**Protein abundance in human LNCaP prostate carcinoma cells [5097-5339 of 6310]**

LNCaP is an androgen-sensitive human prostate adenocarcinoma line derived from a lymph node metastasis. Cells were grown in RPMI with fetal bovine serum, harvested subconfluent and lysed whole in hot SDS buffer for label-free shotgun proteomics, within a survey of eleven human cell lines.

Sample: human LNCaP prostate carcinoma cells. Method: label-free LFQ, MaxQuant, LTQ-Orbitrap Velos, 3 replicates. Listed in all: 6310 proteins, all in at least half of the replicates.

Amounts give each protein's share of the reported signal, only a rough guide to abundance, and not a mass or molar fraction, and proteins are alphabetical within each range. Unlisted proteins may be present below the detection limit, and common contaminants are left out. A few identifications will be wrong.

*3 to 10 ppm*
  ABCA3, Phospholipid-transporting ATPase ABCA3
  ABHD17B, Alpha/beta hydrolase domain-containing protein 17B
  ABRAXAS1, BRCA1-A complex subunit Abraxas 1
  ADNP2, Activity-dependent neuroprotector homeobox protein 2
  AFTPH, Aftiphilin
  AIG1, Androgen-induced gene 1 protein
  ALKBH2, DNA oxidative demethylase ALKBH2
  ANKRD16, Ankyrin repeat domain-containing protein 16
  ANKZF1, tRNA endonuclease ANKZF1
  AP3S1, AP-3 complex subunit sigma-1
  APPBP2, Amyloid protein-binding protein 2
  ARAF, Serine/threonine-protein kinase A-Raf
  ARHGAP32, Rho GTPase-activating protein 32
  ARMC9, LisH domain-containing protein ARMC9
  ARPIN, Arpin
  ATG2A, Autophagy-related protein 2 homolog A
  ATP11A, Phospholipid-transporting ATPase IH
  ATR, Serine/threonine-protein kinase ATR
  BBS1, BBSome complex member BBS1
  BRMS1L, Breast cancer metastasis-suppressor 1-like protein
  BRWD1, Bromodomain and WD repeat-containing protein 1
  BUB1B, Mitotic checkpoint serine/threonine-protein kinase BUB1 beta
  C15orf40, UPF0235 protein C15orf40
  C3orf38, Uncharacterized protein C3orf38
  C9J0X9
  CASC3, Protein CASC3
  CASP8, Caspase-8
  CCDC88A, Girdin
  CCDC9, Coiled-coil domain-containing protein 9
  CCNL1, Cyclin-L1
  CCNL2, Cyclin-L2
  CCNYL1, Cyclin-Y-like protein 1
  CD58, Lymphocyte function-associated antigen 3
  CENPE, Centromere-associated protein E
  CFAP36, Cilia- and flagella-associated protein 36
  CHMP2B, Charged multivesicular body protein 2b
  CHUK, Inhibitor of nuclear factor kappa-B kinase subunit alpha
  CIC, Protein capicua homolog
  CLNS1A, Methylosome subunit pICln
  CLSPN, Claspin
  CNOT4, CCR4-NOT transcription complex subunit 4
  CNTN1, Contactin-1
  CRTC2, CREB-regulated transcription coactivator 2
  CTNNAL1, Alpha-catulin
  CTSL, Procathepsin L
  DCP1B, mRNA-decapping enzyme 1B
  DENND1B, DENN domain-containing protein 1B
  DIS3L, DIS3-like exonuclease 1
  DMXL2, DmX-like protein 2
  DPAGT1, UDP-N-acetylglucosamine--dolichyl-phosphate N-acetylglucosaminephosphotransferase
  DTNBP1, Dysbindin
  EAPP, E2F-associated phosphoprotein
  ECD, Protein ecdysoneless homolog
  ECHDC1, Ethylmalonyl-CoA decarboxylase
  EEF2K, Eukaryotic elongation factor 2 kinase
  EI24, Etoposide-induced protein 2.4 homolog
  ELL, RNA polymerase II elongation factor ELL
  EOGT, EGF domain-specific O-linked N-acetylglucosamine transferase
  ERCC5, DNA excision repair protein ERCC-5
  ERO1B, ERO1-like protein beta
  ESRP2, Epithelial splicing regulatory protein 2
  ESS2, Splicing factor ESS-2 homolog
  EXT2, Exostosin-2
  FBXO11, F-box only protein 11
  FBXO38, F-box only protein 38
  FBXW9, F-box/WD repeat-containing protein 9
  FHIP1A, FHF complex subunit HOOK-interacting protein 1A
  FKTN, Ribitol-5-phosphate transferase FKTN
  G6PC3, Glucose-6-phosphatase 3
  GGT1/GGT3P, Glutathione hydrolase 1 proenzyme
  GNA11, Guanine nucleotide-binding protein subunit alpha-11
  GON7, EKC/KEOPS complex subunit GON7
  GPALPP1, GPALPP motifs-containing protein 1
  GPR107, Protein GPR107
  GRAMD4, GRAM domain-containing protein 4
  GSTCD, Glutathione S-transferase C-terminal domain-containing protein
  HAPLN1, Hyaluronan and proteoglycan link protein 1
  HAUS8, HAUS augmin-like complex subunit 8
  HEATR3, HEAT repeat-containing protein 3
  HEATR5A, HEAT repeat-containing protein 5A
  HECA, Headcase protein homolog
  HLA-C, HLA class I histocompatibility antigen, C alpha chain
  HPDL, 4-hydroxyphenylpyruvate dioxygenase-like protein
  HSPB8, Heat shock protein beta-8
  IGF2BP2, Insulin-like growth factor 2 mRNA-binding protein 2
  IKBKG, NF-kappa-B essential modulator
  IL1RAP, Interleukin-1 receptor accessory protein
  IMPA2, Inositol monophosphatase 2
  INPP5K, Inositol polyphosphate 5-phosphatase K
  IQSEC2, IQ motif and SEC7 domain-containing protein 2
  JMY, Junction-mediating and -regulatory protein
  KCNMA1, Calcium-activated potassium channel subunit alpha-1
  KCTD5, BTB/POZ domain-containing protein KCTD5
  KIAA1671, Uncharacterized protein KIAA1671
  KIF15, Kinesin-like protein KIF15
  KLC3, Kinesin light chain 3
  KLHL11, Kelch-like protein 11
  LPGAT1, Acyl-CoA:lysophosphatidylglycerol acyltransferase 1
  LPIN2, Phosphatidate phosphatase LPIN2
  LRIF1, Ligand-dependent nuclear receptor-interacting factor 1
  LRRC20, Leucine-rich repeat-containing protein 20
  LRRC41, Leucine-rich repeat-containing protein 41
  LSM7, U6 snRNA-associated Sm-like protein LSm7
  MADD, MAP kinase-activating death domain protein
  MAGEA3, Melanoma-associated antigen 3
  MAGI1, Membrane-associated guanylate kinase, WW and PDZ domain-containing protein 1
  MAN1A1, Mannosyl-oligosaccharide 1,2-alpha-mannosidase IA
  MAP3K4, Mitogen-activated protein kinase kinase kinase 4
  MAP3K7, Mitogen-activated protein kinase kinase kinase 7
  MARVELD2, MARVEL domain-containing protein 2
  MAZ, Myc-associated zinc finger protein
  MBD4, Methyl-CpG-binding domain protein 4
  MEF2D, Myocyte-specific enhancer factor 2D
  MEST, Mesoderm-specific transcript homolog protein
  MGAT4B, Alpha-1,3-mannosyl-glycoprotein 4-beta-N-acetylglucosaminyltransferase B
  MIB1, E3 ubiquitin-protein ligase MIB1
  MSH3, DNA mismatch repair protein Msh3
  MTERF4, Transcription termination factor 4, mitochondrial
  MTG2, Mitochondrial ribosome-associated GTPase 2
  MUL1, Mitochondrial ubiquitin ligase activator of NFKB 1
  MYBL2, Myb-related protein B
  NADSYN1, Glutamine-dependent NAD(+) synthetase
  NARF, Nuclear prelamin A recognition factor
  NCAPG2, Condensin-2 complex subunit G2
  NDC80, Kinetochore protein NDC80 homolog
  NHSL3, NHS-like protein 3
  NIN, Ninein
  NKAPD1, Uncharacterized protein NKAPD1
  NMNAT1, Nicotinamide/nicotinic acid mononucleotide adenylyltransferase 1
  NR2C2AP, Nuclear receptor 2C2-associated protein
  NR3C1, Glucocorticoid receptor
  PAAF1, Proteasomal ATPase-associated factor 1
  PAPSS2, Bifunctional 3'-phosphoadenosine 5'-phosphosulfate synthase 2
  PBK, Lymphokine-activated killer T-cell-originated protein kinase
  PDCD7, Programmed cell death protein 7
  PDK2, [Pyruvate dehydrogenase (acetyl-transferring)] kinase isozyme 2, mitochondrial
  PDLIM2, PDZ and LIM domain protein 2
  PDZD8, PDZ domain-containing protein 8
  PEX7, Peroxisomal targeting signal 2 receptor
  PGM2L1, Glucose 1,6-bisphosphate synthase
  PIK3AP1, Phosphoinositide 3-kinase adapter protein 1
  PIK3C2B, Phosphatidylinositol 4-phosphate 3-kinase C2 domain-containing subunit beta
  PIK3C3, Phosphatidylinositol 3-kinase catalytic subunit type 3
  PLPP2, Phospholipid phosphatase 2
  PLXNA1, Plexin-A1
  PODXL, Podocalyxin
  POLA2, DNA polymerase alpha subunit B
  PPP6R2, Serine/threonine-protein phosphatase 6 regulatory subunit 2
  PRCC, Proline-rich protein PRCC
  PRKAB2, 5'-AMP-activated protein kinase subunit beta-2
  PRKRIP1, PRKR-interacting protein 1
  PTBP2, Polypyrimidine tract-binding protein 2
  PTPN9, Tyrosine-protein phosphatase non-receptor type 9
  PUDP, Pseudouridine-5'-phosphatase
  RAB31, Ras-related protein Rab-31
  RABIF, Guanine nucleotide exchange factor MSS4
  RALGAPA2, Ral GTPase-activating protein subunit alpha-2
  RAP2C, Ras-related protein Rap-2c
  RBCK1, RanBP-type and C3HC4-type zinc finger-containing protein 1
  RBM4B, RNA-binding protein 4B
  RC3H1, Roquin-1
  RCHY1, RING finger and CHY zinc finger domain-containing protein 1
  RCN3, Reticulocalbin-3
  RFX5, DNA-binding protein RFX5
  RGL2, Ral guanine nucleotide dissociation stimulator-like 2
  RGPD5/RGPD8, RANBP2-like and GRIP domain-containing protein 5/6
  RIPOR1, Rho family-interacting cell polarization regulator 1
  RNF2, E3 ubiquitin-protein ligase RING2
  RPUSD3, Mitochondrial mRNA pseudouridine synthase RPUSD3
  RPUSD4, Pseudouridylate synthase RPUSD4, mitochondrial
  RRN3, RNA polymerase I-specific transcription initiation factor RRN3
  RTN4IP1, NAD(P)H oxidoreductase RTN4IP1, mitochondrial
  SBF2, Myotubularin-related protein 13
  SCRN1, Secernin-1
  SDC4, Syndecan-4
  SECISBP2L, Selenocysteine insertion sequence-binding protein 2-like
  SELENOO, Protein adenylyltransferase SelO, mitochondrial
  SERINC3, Serine incorporator 3
  SETD2, Histone-lysine N-methyltransferase SETD2
  SETX, Probable helicase senataxin
  SH2D4A, SH2 domain-containing protein 4A
  SHQ1, Protein SHQ1 homolog
  SIRT1, NAD-dependent protein deacetylase sirtuin-1
  SLC25A33, Solute carrier family 25 member 33
  SLC25A35, Solute carrier family 25 member 35
  SLC35E1, Solute carrier family 35 member E1
  SLC39A6, Zinc transporter ZIP6
  SLC45A3, Solute carrier family 45 member 3
  SLC5A6, Sodium-dependent multivitamin transporter
  SLX9, Ribosome biogenesis protein SLX9 homolog
  SMAD5, Mothers against decapentaplegic homolog 5
  SNX14, Sorting nexin-14
  SNX17, Sorting nexin-17
  SOS1, Son of sevenless homolog 1
  SPART, Spartin
  SSH3, Protein phosphatase Slingshot homolog 3
  STAT2, Signal transducer and activator of transcription 2
  STAT5B, Signal transducer and activator of transcription 5B
  STAT6, Signal transducer and activator of transcription 6
  STK24, Serine/threonine-protein kinase 24
  STRN4, Striatin-4
  TACC1, Transforming acidic coiled-coil-containing protein 1
  TADA3, Transcriptional adapter 3
  TAF6L, TAF6-like RNA polymerase II p300/CBP-associated factor-associated factor 65 kDa subunit 6L
  TBC1D17, TBC1 domain family member 17
  TCEAL3/TCEAL6, Transcription elongation factor A protein-like 3
  THBS1, Thrombospondin-1
  TMEM120A, Transmembrane protein 120A
  TMEM135, Transmembrane protein 135
  TMEM160, Transmembrane protein 160
  TNIP1, TNFAIP3-interacting protein 1
  TOR2A, Torsin-2A
  TRAF2, TNF receptor-associated factor 2
  TRAPPC6B, Trafficking protein particle complex subunit 6B
  TRIM11, E3 ubiquitin-protein ligase TRIM11
  TRIR, Telomerase RNA component interacting RNase
  TRMT61A, tRNA (adenine(58)-N(1))-methyltransferase catalytic subunit TRMT61A
  TSPAN14, Tetraspanin-14
  TTC14, Tetratricopeptide repeat protein 14
  TUBGCP5, Gamma-tubulin complex component 5
  TUFT1, Tuftelin
  TXLNG, Gamma-taxilin
  UBAP1, Ubiquitin-associated protein 1
  UXS1, UDP-glucuronic acid decarboxylase 1
  VPS13D, Intermembrane lipid transfer protein VPS13D
  VPS37B, Vacuolar protein sorting-associated protein 37B
  VRK2, Serine/threonine-protein kinase VRK2
  WASF2, Actin-binding protein WASF2
  WASHC3, WASH complex subunit 3
  WIPF2, WAS/WASL-interacting protein family member 2
  WRN, Bifunctional 3'-5' exonuclease/ATP-dependent helicase WRN
  WWC2, Protein WWC2
  WWP2, NEDD4-like E3 ubiquitin-protein ligase WWP2
  XPA, DNA repair protein complementing XP-A cells
  YEATS2, YEATS domain-containing protein 2
  ZC3H13, Zinc finger CCCH domain-containing protein 13
  ZDHHC5, Palmitoyltransferase ZDHHC5
  ZNF121, Zinc finger protein 121
  ZNF217, Zinc finger protein 217
  ZNF592, Zinc finger protein 592
  ZNF644, Zinc finger protein 644
  ZNHIT2, Zinc finger HIT domain-containing protein 2
  ZWILCH, Protein zwilch homolog